# Bos taurus DYSF Dysferlin

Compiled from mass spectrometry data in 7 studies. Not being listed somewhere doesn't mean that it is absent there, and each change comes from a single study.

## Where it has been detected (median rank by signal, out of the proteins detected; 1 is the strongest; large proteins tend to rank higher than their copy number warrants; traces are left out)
* kidney	rank 510 of 5200 (1 study)
* skeletal muscle	rank 240 of 940 (1 study)
* longissimus thoracis muscle	rank 260 of 600 (1 study)
* arcuate nucleus	rank 2000 of 4300 (1 study)
* anterior pituitary	rank 2200 of 3800 (1 study)
* myoblasts	rank 3300 of 4800 (1 study)

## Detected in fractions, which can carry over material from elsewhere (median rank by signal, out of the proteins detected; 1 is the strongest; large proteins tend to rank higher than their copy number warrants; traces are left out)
* heart, mitochondria	rank 760 of 3500 (1 study)

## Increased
* conventional differentiation medium vs undifferentiated myoblasts in myoblast medium [primary bovine myoblast lines derived from skeletal muscle and expanded in culture]: 2.7x (n=2)

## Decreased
* high plane of nutrition vs moderate plane of nutrition [anterior pituitary gland of 21-week-old Angus heifer calves]: 1.6x (n=12)